Title: Homo sapiens DNAJC30, DnaJ homolog subfamily C member 30, mitochondrial

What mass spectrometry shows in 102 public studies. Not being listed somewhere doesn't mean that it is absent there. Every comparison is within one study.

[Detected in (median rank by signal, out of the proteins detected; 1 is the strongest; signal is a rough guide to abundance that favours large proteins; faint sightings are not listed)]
pancreatic cancer cells — #770 of 4000 (1 study)
left ventricle — #2300 of 6700 (2 studies, 2200 to 2400)
CD4+ T cells — #2800 of 7700 (1 study)
MIA PaCa-2 cells — #3000 of 7700 (2 studies, 1600 to 4300)
heart — #2300 of 4300 (2 studies, 1700 to 2800)
iPSC-derived cardioids — #2400 of 4600 (1 study)
22Rv1 cells — #2900 of 6600 (2 studies, 2700 to 3000)
temporal cortex — #2300 of 4300 (1 study)
interventricular septum — #2700 of 5400 (1 study)
SW1463 cells — #3600 of 8600 (1 study)
cerebral cortex — #3200 of 6100 (2 studies, 3100 to 3300)
brain — #2900 of 4700 (3 studies, 1500 to 3300)
BE(2)-C cells — #3700 of 7400 (1 study)
HUVEC — #3400 of 6000 (1 study)
LNCaP cells — #3600 of 6700 (3 studies, 3400 to 3700)
granulosa cells — #3400 of 5700 (1 study)
iPSC-derived macrophages — #4300 of 9100 (1 study)
HMC3 cells — #4100 of 8100 (2 studies, 3600 to 4600)
myocardium — #3600 of 6000 (1 study)
MEG-01 cells — #4000 of 7300 (2 studies, 3700 to 4300)
PSN1 cells — #4500 of 8900 (1 study)
right atrium — #3500 of 5200 (1 study)
NCI-H2030 cells — #3800 of 6200 (1 study)
NCI-H1975 cells — #4300 of 7900 (1 study)
iPSC-derived endothelial cells — #4100 of 6700 (1 study)
adrenal gland — #4000 of 6300 (1 study)
A549 cells (Homo sapiens with Influenza A virus) — #4700 of 8600 (1 study)
prostate cancer cells — #5000 of 9600 (1 study)
pancreatic neuroendocrine neoplasm — #4200 of 7000 (1 study)
H441 cells — #4400 of 7600 (1 study)
HEK293 cells — #4700 of 8300 (2 studies, 3400 to 6100)
NCI-H929 cells — #4800 of 8500 (1 study)
IMR-90 cells — #4600 of 7500 (1 study)
white matter — #4400 of 6900 (1 study)
OV231 cells — #4500 of 7200 (1 study)
liver spheroids — #4100 of 5900 (1 study)
prefrontal cortex — #4900 of 8500 (1 study)
T47D cells — #4400 of 6900 (1 study)
prostate cancer organoids — #4500 of 7100 (1 study)
Huh7 cells — #5000 of 8600 (2 studies, 3500 to 6500)
RKO cells — #4600 of 7100 (2 studies, 4400 to 4800)
skin tumor — #4400 of 6500 (1 study)
liver metastasis — #4700 of 7000 (1 study)
HAP1 cells — #5000 of 7800 (2 studies, 4500 to 5400)
SH-SY5Y cells — #5000 of 8000 (2 studies, 4800 to 5200)
HepG2 cells — #5000 of 7800 (2 studies, 4400 to 5600)
HCT116 cells — #4800 of 7200 (2 studies, 3900 to 5700)
PC-3 cells — #5400 of 9000 (1 study)
T-REx-293 cells — #5500 of 8900 (1 study)
MCF7 cells — #5200 of 7700 (2 studies, 5100 to 5200)
PANC-1 cells — #5400 of 8400 (1 study)
HT-1080 cells — #5600 of 8900 (1 study)
A549 cells — #5500 of 8400 (2 studies, 4500 to 6600)
cultured cancer cells — #5500 of 8300 (1 study)
TT cells — #5600 of 8100 (1 study)
LS180 cells — #6700 of 11000 (1 study)
NCI-H660 cells — #6300 of 9500 (1 study)
HEK293T cells — #6500 of 9600 (3 studies, 6000 to 7000)

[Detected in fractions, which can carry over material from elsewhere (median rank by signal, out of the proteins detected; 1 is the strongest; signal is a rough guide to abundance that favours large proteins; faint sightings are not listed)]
engineered vascular tissue, ECM-enriched extract (guanidine) — #1500 of 7800 (1 study)

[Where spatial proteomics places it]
mitochondrion — NCI-H1568 cells, NCI-H1975 cells, NCI-H2009 cells, NCI-H727 cells, MRC-5 cells, HFFF2 cells, fibroblasts, HEK293 cells
mitochondrial membrane — HCC827 cells, MCF7 cells, NCI-H322 cells, U251 cells

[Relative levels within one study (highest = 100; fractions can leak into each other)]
SK-BR-3 cells 100, BT-549 cells 56, LCC2 cells 50, HCC1569 cells 49, down to HCC70 cells 33
HCC2157 cells 100, BT-549 cells 62, MDA-MB-453 cells 60, MDA-MB-231 cells 53, down to HCC1937 cells 32
NOMO-1 cells 100, K562 cells 50, MOLM-16 cells 31
fractions of HEK293T cells: REEP5-positive ER membrane vesicles 100, whole 25, microsomes 18
fractions of MDA-MB-231 cells: motile vesicles 100, blebbisomes 47

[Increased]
22Rv1 prostate cancer cells vs benign RWPE-1 cells, both in MEM — human 22Rv1 prostate cancer cells vs human RWPE-1 benign prostate epithelial cells — 2.3× (n=3)
riboflavin-deficient vs 1 µM riboflavin medium, 144 h — human A375 melanoma cells — 1.9× (n=5)
cisplatin vs dimethylformamide vehicle — human A549 lung carcinoma cells — 1.7× (n=5)
rosiglitazone vs solvent control — adipocytes differentiated in culture from stromal vascular fraction cells of human subcutaneous adipose tissue — quantified only in rosiglitazone (n=7)
indisulam (24 h) vs DMSO — human HCT116 cells — 1.6× (n=6)
MG132 (from 2 h after infection) vs no MG132, in vaccinia virus infection at 12 h — human HFFF-TERT fibroblasts — 1.5× (n=3)
Inflachromene (5 days) vs untreated — proliferative early-passage human IMR90 lung fibroblasts — 1.5× (n=3)
day 21 of differentiation vs day 0 iPSCs — human Ff-I01 iPSCs differentiated into hepatocyte-like cells in 2D culture — 2.3× (n=3)
differentiation day 3 (72 h) vs proliferating myoblasts (day -1) — immortalized human KM155C25 skeletal muscle satellite cells — 1.4× (n=3)
differentiation day 4 (96 h) vs proliferating myoblasts (day -1) — immortalized human KM155C25 skeletal muscle satellite cells — 1.5× (n=3)
aortic valve stenosis vs mitral valve regurgitation — left ventricular myocardial tissue of human adults — 5.2× (n=17)
LNCaP prostate cancer cells vs benign RWPE-1 cells, both in MEM — human LNCaP prostate cancer cells vs human RWPE-1 benign prostate epithelial cells — 2.3× (n=3)
rosiglitazone vs DMSO (4 days) — in vitro differentiated human SGBS adipocytes — 1.5× (n=4)
rosiglitazone vs DMSO (8 days) — in vitro differentiated human SGBS adipocytes — 1.7× (n=3)
10 µM TCBPS vs DMSO (8 days) — in vitro differentiated human SGBS adipocytes — 1.6× (n=4)
FT671 vs DMSO, undifferentiated — human SH-SY5Y neuroblastoma cells — quantified only in Undiff FT671 (n=3)
long-term endurance training vs untrained, in men — vastus lateralis skeletal muscle of adult men — 1.8× (n=9)
temozolomide for 13 days vs untreated — human U251 glioblastoma cells under continuous temozolomide treatment — 2.2× (n=5)

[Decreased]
triple-negative breast tumor vs matched adjacent non-tumor tissue — surgically resected breast tissue from patients with triple-negative breast cancer — 2.1× (n=9)
Torin plus ATR inhibitor vs Torin alone — cultured human cells (FamC set) — 1.4× (n=4)
5 µM FRB56 vs untreated — patient-derived GNS166 glioma stem cells cultured as adherent neural stem cell cultures — 1.7× (n=4)
iPSC 201B7 vs parental dermal fibroblasts — human induced pluripotent stem cells 201B7 vs human dermal fibroblasts HDF1388 in culture — 1.7× (n=3)
compound T (48 h) vs DMSO — human LNCaP cells — 1.6× (n=3)
BCL2 inhibitor (72 h) vs DMSO — human high-grade serous ovarian cancer cells — 1.9× (n=3)
day 8 vs day 0 of neuronal induction, 2D culture — human ReNcell neural stem cells differentiated into neurons — 1.7× (n=2)
differentiated vs undifferentiated, wild type — human SH-SY5Y neuroblastoma cells — quantified only in Undiff WT (n=3)

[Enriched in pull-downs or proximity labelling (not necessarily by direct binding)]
TurboID-TMEM120A vs TurboID-NES — streptavidin pull-downs from ER membrane fractions of human HEK293T cells treated with oleic acid — quantified only in TMEM120A (n=3)

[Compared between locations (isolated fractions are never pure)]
membrane/organelle fraction vs cytosol, resting cells — Homo sapiens CD4+ T cells — 5.1× higher (n=3)
MoVes vs small EVs — extracellular vesicles from human MDA-MB-231 breast cancer cells — quantified only in MoVes (n=3)

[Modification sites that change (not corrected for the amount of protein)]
S137 phosphorylation (Q96LL9): 10% serum (10 min) vs untreated — human BT-474 cells — 28× higher (n=4)
S137 phosphorylation (Q96LL9): 10% serum (10 min) vs untreated — human cardiac myocytes (HCM) in culture — 9.2× higher (n=4)
S137 phosphorylation (Q96LL9): 10% serum (10 min) vs untreated — human HaCaT cells — 83× higher (n=4)
S137 phosphorylation (Q96LL9): 10% serum (10 min) vs untreated — human ML-1 cells — 20× higher (n=4)
S137 phosphorylation (Q96LL9): MRTX1257 (24 h) vs DMSO — human SW837 colorectal cancer cells — 1.4× lower (n=4)
S151 phosphorylation (Q96LL9): MRTX1257 (24 h) vs DMSO — human SW837 colorectal cancer cells — 1.7× lower (n=4)
S39 phosphorylation (Q96LL9): MRTX1257 (24 h) vs DMSO — human NCI-H358 lung cancer cells — 1.3× lower (n=4)
S39 phosphorylation (Q96LL9): MRTX1257 (72 h) vs DMSO — human NCI-H358 lung cancer cells — 1.6× higher (n=4)
S39 phosphorylation (Q96LL9): 10% serum (10 min) vs untreated — human ML-1 cells — 1.7× higher (n=4)
S39 phosphorylation (Q96LL9): DYRK1A(WT)-SFB overexpression vs parental — human RPE-1 retinal pigment epithelial cells — 1.5× higher (n=4)
S39 phosphorylation (Q96LL9): kinase-dead DYRK1A(K188R)-SFB vs wild-type DYRK1A-SFB overexpression — human RPE-1 retinal pigment epithelial cells — 1.5× lower (n=4)
T140 phosphorylation (Q96LL9): 10% serum (10 min) vs untreated — human HaCaT cells — 3× higher (n=4)
T140 phosphorylation (Q96LL9): DYRK1A(WT)-SFB overexpression vs parental — human RPE-1 retinal pigment epithelial cells — 1.5× higher (n=4)
T140 phosphorylation (Q96LL9): kinase-dead DYRK1A(K188R)-SFB vs wild-type DYRK1A-SFB overexpression — human RPE-1 retinal pigment epithelial cells — 1.5× lower (n=4)